Bos taurus FAD synthase (FLAD1) [F6R6Q1]

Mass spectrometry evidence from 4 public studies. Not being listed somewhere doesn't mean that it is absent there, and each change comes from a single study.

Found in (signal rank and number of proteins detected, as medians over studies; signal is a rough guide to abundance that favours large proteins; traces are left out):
- sperm: no. 1200 of 2100 (2 studies, 1100 to 1300)
- submandibular gland: no. 1600 of 3100 (1 study)
- kidney: no. 2400 of 5200 (1 study)